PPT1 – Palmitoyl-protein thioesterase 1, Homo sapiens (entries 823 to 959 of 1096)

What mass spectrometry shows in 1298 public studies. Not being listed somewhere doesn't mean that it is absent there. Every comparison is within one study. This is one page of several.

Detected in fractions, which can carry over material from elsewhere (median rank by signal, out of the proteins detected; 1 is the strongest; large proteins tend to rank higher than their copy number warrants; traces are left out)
  retina, RIPA buffer extract  #1300 of 4600 (1 study)
  cancer-associated fibroblasts, culture medium  #1200 of 4100 (1 study)
  engineered vascular tissue, soluble extract  #1700 of 8100 (1 study)
  fibroblasts, organelles  #1600 of 6700 (1 study)
  spinal cord, synaptoneurosomes  #1500 of 5500 (1 study)
  cerebral cortex, microvessels  #1500 of 6100 (1 study)
  HEK293T cells, microsomes  #1500 of 5600 (1 study)
  fibroblasts, organelles (Homo sapiens with Murine respirovirus)  #1700 of 6700 (1 study)
  IMR-90 cells, soluble fraction  #2000 of 7100 (1 study)
  glioblastoma cells, mitochondria-associated membranes  #2200 of 7500 (1 study)

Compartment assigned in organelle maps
  lysosome  U2OS cells, Flp-In 293 cells, MRC-5 cells, fibroblasts, HFFF2 cells, liver, HEK293 cells, SGBS adipocytes, iNeurons, CFBE41o- cells, A549 cells

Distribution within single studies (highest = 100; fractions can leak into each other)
  SK-BR-3 cells 100, LCC2 cells 81, HCC70 cells 53, HCC1954 cells 51, down to BT-549 cells 32
  HCC1419 cells 100, T47D cells 73, HCC38 cells 55, MDA-MB-157 cells 44, down to BT-20 cells 31
  MDA-MB-468 cells 100, SUM185PE cells 77, MDA-MB-453 cells 69, HCC1599 cells 51, down to BT-549 cells 29
  embryoid bodies 100, induced pluripotent stem cells 74, foreskin fibroblasts 55
  induced pluripotent stem cells 100, HT-29 cells 98, RKO cells 54
  embryoid bodies 100, embryonic stem cells 66, foreskin fibroblasts 46
  THP-1 cells 100, U-937 cells 33, OCI-AML5 cells 31, SET-2 cells 29, down to ML-2 cells 8
  SK-MEL-3 cells 100, RPMI-7951 cells 64, A375 cells 55, SH-4 cells 46, down to SK-MEL-1 cells 32
  TALL-104 cells 100, TMD5 cells 94, COG-LL-355h cells 91, MHH-CALL-4 cells 90, down to KARPAS-45 cells 34
  embryonic stem cells 100, 2102Ep cells 75, foreskin fibroblasts 15
  SK-BR-3 cells membranes 100, PNT2 cells membranes 13
  induced pluripotent stem cells 100, HUVEC 20, iPSC-derived endothelial cells 16
  SK-N-AS cells 100, Jurkat cells 88, HEK293T cells 50, CAL-33 cells 37
  stromal vascular fraction 100, white adipose tissue 55, adipocytes 16
  U2OS cells 100, RPE1 cells 63, HEK293T cells 32, HCT116 cells 21
  HuH-6 cells 100, HepG2 cells 72, PLC/PRF/5 cells 69, SNU-182 cells 57, down to PH5CH hepatocytes 34
  NCI-H2030 cells 100, SK-MEL-2 cells 97, MCF7 cells 86, K562 cells 85, down to NCI-H1975 cells 34
  MIA PaCa-2 cells 100, PANC-1 cells 84, SW1990 cells 78, HPAC cells 61, down to Panc 10.05 cells 22
  Huh-6 cells 100, HepG2 cells 71, PLC/PRF/5 cells 68, SNU-182 cells 56, down to PH5CH cells 34
  NCI-H1437 cells culture medium 100, NCI-H1975 cells culture medium 42, NCI-H23 cells culture medium 36
  GIN28 cells membranes 100, GIN8 cells membranes 92, astrocytes membranes 67, GIN31 cells membranes 46
  CaOV3 cells 100, NIH:OVCAR-3 cells 42, JHOC-5 cells 37, A2780 cells 36, down to ES-2 cells 15
  fractions of neural stem cells: cytosol 100, whole 87, nucleus 29
  fractions of HEK293T cells: REEP5-positive ER membrane vesicles 100, microsomes 28, whole 15
  fractions of HEK293T cells: SEC61b-positive ER membrane vesicles 100, microsomes 40, whole 24
  fractions of MDA-MB-231 cells: blebbisomes 100, motile vesicles 56, large extracellular vesicles 43, small extracellular vesicles 15

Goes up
  human 1BR3-hTERT immortalized fibroblasts | 6 Gy irradiation (48 h) vs untreated, in PBRM1 knockout cells | 1.5× (n=2)
  human 22Rv1 prostate cancer cells | long-term zinc treatment vs untreated | 1.8× (n=3)
  human A431 epidermoid carcinoma cells | gefitinib (48 h) vs untreated, both with control siRNA | 1.6× (n=3)
  extracellular vesicles isolated from human amniotic fluid | term vs second trimester gestation | 1.8× (n=6)
  human ASC/TERT1 adipose-derived mesenchymal stem cells carrying an empty vector | osteogenic induction for 14 days vs growth medium (day 0), mock control cells | 2.4× (n=3)
  human ASC/TERT1 adipose-derived mesenchymal stem cells carrying a control shRNA vector | osteogenic induction for 14 days vs growth medium (day 0), control shRNA cells | 2× (n=3)
  surgically resected breast tissue from patients with triple-negative breast cancer | triple-negative breast tumor vs matched adjacent non-tumor tissue | 1.5× (n=9)
  engineered cardiac microtissues from human embryonic stem cell-derived cardiomyocytes and fibroblasts | hESC-macrophage engraftment vs no macrophages, day 3 | 3.2× (n=7)
  engineered cardiac microtissues from human embryonic stem cell-derived cardiomyocytes and fibroblasts | hESC-macrophage engraftment vs no macrophages, day 14 | 1.6× (n=9)
  chronically stimulated human primary CD8+ T cells expanded in culture | TWS119 (7 µmol/L) vs DMSO | 1.7× (n=3)
  primary chronic lymphocytic leukemia B cells from peripheral blood of patients, cultured ex vivo | 96 h after BCR stimulation vs before stimulation | 2.3× (n=6)
  newly synthesized secreted proteins in culture medium of patient-derived colon organoids | microsatellite stable colorectal cancer vs healthy colon | 19× (n=3)
  human neocortex-derived neuroepithelial stem cell cultures | 30 days of differentiation vs undifferentiated stem cells | 1.8× (n=3)
  human neocortex-derived neuroepithelial stem cell cultures | 60 days of differentiation vs undifferentiated stem cells | 2.8× (n=3)
  human neocortex-derived neuroepithelial stem cell cultures | 120 days of differentiation vs undifferentiated stem cells | 3.7× (n=2)
  serum-free conditioned medium (secretome) of human DLD1 colorectal cancer cells | TXNIP knockout vs non-targeting control | 1.3× (n=3)
  embryoid bodies differentiated from human hi12 iPSCs vs human hi12 induced pluripotent stem cells | embryoid bodies vs iPSCs | 1.3× (n=3)
  embryoid bodies differentiated from human HS980 embryonic stem cells vs human HS980 embryonic stem cells | embryoid body differentiation vs undifferentiated stem cells | 1.5× (n=3)
  esophageal biopsies from people | active eosinophilic esophagitis vs controls without active disease | 1.9× (n=15)
  frontal cortex tissue homogenates from human donors | Alzheimer's disease (Braak 4-6) vs non-demented controls (Braak 0-3) | 1.5× (n=30)
  human HEK293 cells | SDHA knockout vs control | 1.6× (n=3)
  human HEK293T cells | chronic heat stress 39 °C for 1 day vs 37 °C, wild type | 1.6× (n=3)
  human HEK293T cells | chronic heat stress 39 °C for 4 days vs 37 °C, wild type | 1.7× (n=3)
  human HEK293T cells | chronic heat stress 39 °C for 4 days vs 37 °C, Hsp90α knockout | 1.6× (n=3)
  human HEK293T cells | chronic heat stress 39 °C for 4 days vs 37 °C, Hsp90β knockout | 1.6× (n=3)
  CD34-positive hematopoietic stem cells from mobilized peripheral blood of healthy donors, expanded in vitro | 14 days on 3D PDMS scaffolds vs day 0 | 1.7× (n=4)
  human imBMEP-A immortalized bone marrow erythroid progenitor cells | day 7 vs day 0 of differentiation | 2.6× (n=8)
  human induced pluripotent stem cells 201B7 vs human dermal fibroblasts HDF1388 in culture | iPSC 201B7 vs parental dermal fibroblasts | 2.5× (n=3)
  human Ff-I01 iPSCs differentiated into hepatocyte-like cells in 2D culture | day 11 of differentiation vs day 0 iPSCs | 1.6× (n=3)
  human JeKo-1 mantle cell lymphoma cells with CRISPR activation | CTL019 CAR-T cells (3 days) vs no CAR-T cells, non-targeting control | 1.6× (n=3)
  lysosomes isolated by Lyso-IP from human K562 CRISPRi cells (total lysosomal extract) | MYLIP knockdown vs non-targeting control | 1.5× (n=3)
  RIPA-soluble protein fraction of human liver tissue | severe alcohol-related hepatitis vs healthy liver | 2.1× (n=11)
  RIPA-soluble protein fraction of human liver tissue | severe alcohol-related hepatitis vs alcohol-related cirrhosis | 2.6× (n=12)
  human LNCaP prostate cancer cells vs human RWPE-1 benign prostate epithelial cells | LNCaP prostate cancer cells vs benign RWPE-1 cells, both in MEM | 1.7× (n=3)
  monocyte-derived myeloid cells from healthy human blood donors vs monocytes from healthy human blood donors | M1 macrophages vs monocytes | 6.1× (n=3)
  monocyte-derived myeloid cells from healthy human blood donors vs monocytes from healthy human blood donors | M2 macrophages vs monocytes | 4.1× (n=3)
  human macrophages cultured on type I collagen | M2a vs M1 polarization, both in 2D culture | 2.8× (n=2)
  human MCF7 breast cancer cells | STARD7 shRNA knockdown vs control shRNA | 1.7× (n=3)
  human MCF7 breast cancer cells | tamoxifen-resistant (TAMR) vs parental, both serum-starved and unstimulated | 5× (n=3)
  human MCF7 breast cancer cells | tamoxifen-resistant (TAMR) cells with 4-hydroxytamoxifen vs parental cells in normal medium | 4.2× (n=3)
  surface proteins of human monocyte-derived macrophages differentiated in culture from CD14+ blood monocytes | interleukin-4 (M2a polarisation) vs M-CSF-only control | 2.5× (n=2)
  primary human monocyte-derived macrophages differentiated in vitro from blood CD14+ monocytes | M2a (M-CSF, then IL-4 and IL-13) vs M1 (GM-CSF, then LPS and IFN-γ) | 2.9× (n=4)
  primary human monocyte-derived macrophages differentiated in vitro from blood CD14+ monocytes | M2c (M-CSF, then IL-10) vs M1 (GM-CSF, then LPS and IFN-γ) | 2× (n=4)
  primary human myotubes differentiated in culture from skeletal muscle myoblasts in serum-free medium | IGF1 supplementation vs none, day 7 of differentiation | 2.1× (n=4)
  primary human myotubes differentiated in culture from skeletal muscle myoblasts in serum-free medium | IGF1 supplementation vs none, day 8 of differentiation | 2.4× (n=4)
  primary human myotubes differentiated in culture from skeletal muscle myoblasts in serum-free medium | IGF1 supplementation vs none, day 9 of differentiation | 2.1× (n=4)
  primary human myotubes differentiated in culture from skeletal muscle myoblasts in serum-free medium | IGF1 supplementation vs none, day 10 of differentiation | 2.4× (n=4)
  human PaTu-8902 pancreatic cancer cells | 500 nM brequinar (7 days) vs DMSO | 1.5× (n=3)
  human PaTu-8902 pancreatic cancer cells | 5 uM brequinar (7 days) vs DMSO | 1.6× (n=3)
  human PC-3 prostate cancer cells | long-term zinc treatment vs untreated | 2.2× (n=3)
  human ReNcell neural stem cells differentiated into neurons | day 3 vs day 0 of neuronal induction, 2D culture | 1.5× (n=2)
  human SH-SY5Y neuroblastoma cells | differentiation for 10 days vs undifferentiated, wild type | 1.6× (n=3)
  full-thickness skin biopsies from leg wounds of healthy older adults | 2 days after wounding vs 1 day after wounding | 1.3× (n=14)
  human SW620 colorectal cancer cells | oxaliplatin vs untreated, both with OGT knockdown | 2.1× (n=3)
  PMA-differentiated human THP-1 macrophages vs human THP-1 cells | PMA-differentiated M0 macrophages vs undifferentiated THP-1 monocytes | 2.5× (n=3)
  human TIG-3 diploid fibroblast lines | cMyc transformation vs hTERT/SV40 immortalized cells | 1.7× (n=4)
  human U251 glioblastoma cells under continuous temozolomide treatment | temozolomide for 6 days vs untreated | 1.6× (n=5)
  culture supernatant of human U937 cells | TNF plus Smac mimetic plus IDN-6556 (3 h) vs untreated | 3.7× (n=4)
  culture supernatant of human U937 cells | IDN-6556 added to TNF plus Smac mimetic (3 h) | 4.9× (n=4)
  human WaGa Merkel cell carcinoma cells | TA shRNA knockdown vs no knockdown, both with doxycycline for 9 days | 2.2× (n=3)
  human WaGa Merkel cell carcinoma cells | TA shRNA knockdown vs wild type (10 days) | 1.9× (n=3)
  secreted proteins in culture medium of human WI-26 fibroblasts | GRASP55 knockout vs wild type | 2.4× (n=4)

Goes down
  human A549 cells | NS1 G184R vs NS1 G184 virus (dsRNA-binding mutant, F103/M106 background) | 1.8× (n=6)
  human A549-ACE2 cells | SARS-CoV-2 infection (24 h) vs mock | 1.9× (n=4)
  human A549-ACE2 cells | SARS-CoV-2 infection (24 h) vs uninfected | 1.3× (n=2)
  human stem cell-derived lung alveolar type II epithelial cells | nsp15 K290A EndoU mutant vs wild-type SARS-CoV-2 (72 h) | 1.8× (n=3)
  aortic valve tissue from human patients | severe calcific aortic stenosis vs non-stenotic controls | 10× (n=9)
  ascending colon biopsies from pediatric patients | Crohn's disease affected area vs control | 1.8× (n=32)
  brain organoids derived from human induced pluripotent stem cells | prototypic OROV BeAn infection vs mock | 2.5× (n=3)
  brain organoids derived from human induced pluripotent stem cells | novel reassortant OROV infection vs mock | 2.4× (n=3)
  human BT-549 breast cancer cells vs human MCF-10A breast epithelial cells | BT-549 triple-negative breast cancer cells vs non-tumorigenic MCF-10A cells | 17× (n=9)
  human BxPC-3 pancreatic ductal adenocarcinoma cells | RS-35d (20 µM, 24 h) vs DMSO vehicle | 1.7× (n=3)
  human Calu-3 cells | SARS-CoV-2 infection (24 h) vs mock | 1.6× (n=3)
  human Calu-3 lung adenocarcinoma cells | alpha variant SARS-CoV-2 (7 days) vs not infected | 1.3× (n=3)
  brain microvessels isolated from post-mortem human cortex | development group (neonates and infants) vs children and adults | 7.5× (n=10)
  human cerebral organoids derived from stem cells | day 43 vs day 0 of differentiation | 1.9× (n=4)
  human cerebral organoids derived from stem cells | day 70 vs day 0 of differentiation | 1.8× (n=4)
  human cerebral organoids derived from stem cells | day 120 vs day 0 of differentiation | 1.7× (n=4)
  differentiated epithelial cells of human colon organoids grown in vitro vs stem cells of human colon organoids grown in vitro | differentiated cells vs stem cells | 1.8× (n=3)
  primary human coronary artery endothelial cells cultured for 7 days | 1% O2 vs 20% O2 for 7 days | 2.6× (n=5)
  10-week cortical organoids differentiated from human induced pluripotent stem cells vs human induced pluripotent stem cells (UCLiOO017-A-1 line) | cortical organoids (IDMA medium) vs undifferentiated iPSCs | 1.7× (n=3)
  10-week cortical organoids differentiated from human induced pluripotent stem cells vs human induced pluripotent stem cells (UCLiOO017-A-1 line) | cortical organoids (BrainPhys medium) vs undifferentiated iPSCs | 1.9× (n=3)
  normal human dermal fibroblasts cultured in vitro | conversion into adipocyte-like cells vs non-converted fibroblasts | 3.4× (n=6)
  conditioned medium of human DiFi colorectal cancer cells | 3D bioreactor vs 2D plate culture, exomeres | quantified only in Exomere 2D (n=3)
  conditioned medium of human DiFi colorectal cancer cells | 3D bioreactor vs 2D plate culture, supermeres | 4.8× (n=3)
  microdissected parenchymal regions of pancreas from pancreatic ductal adenocarcinoma patients | neoplastic parenchyma vs histologically healthy acinar parenchyma | 3.5× (n=9)
  human foreskin fibroblasts (HFF) | 10 uM niclosamide vs DMSO | 2.4× (n=3, technical repeats)
  human gingival fibroblasts cultured in vitro | HSV-1 infection 36 h vs 0 h | 2.2× (n=3)
  human gingival fibroblasts cultured in vitro | HSV-1 infection 48 h vs 0 h | 4.3× (n=3)
  human gingival fibroblasts cultured in vitro | HSV-1 infection 72 h vs 0 h | 3.6× (n=3)
  human HEK293 cells | formalin fixation vs fresh-frozen, 120 min heat incubation | 2.9× (n=4)
  lysosomes purified from human HEK293T cells | LYSET knockout vs wild type | 3.1× (n=3)
  human hematopoietic stem cells cultured ex vivo | day 11 vs day 7 of culture | 2.1× (n=4)
  differentiated human HepaRG liver cells | 10 µM tebufenpyrad vs DMSO control, 24 h | 1.5× (n=3)
  human induced pluripotent stem cells undergoing hepatogenic differentiation | day 20 of HC3X differentiation vs day 0 undifferentiated | 2× (n=4)
  hepatic progenitor cells (day 9 of differentiation) derived from human embryonic stem cells | HNF4A SUMO consensus motif mutant (K365R, D367A) vs wild type, at day 9 | 1.8× (n=4)
  human HepG2 cells | simvastatin (25 µM, 48 h) vs vehicle control | 2.4× (n=3, technical repeats)
  human HFFF-TERT telomerase-immortalised foreskin fibroblasts | MVA infection (18 h) vs mock-infected | 1.4× (n=2)
  human HFFF-TERT telomerase-immortalised foreskin fibroblasts | MVA infection with cytosine arabinoside (18 h) vs mock-infected | 1.4× (n=2)
  human HMC3 microglial cells | Torin2 (24 h) vs DMSO | 2.2× (n=3)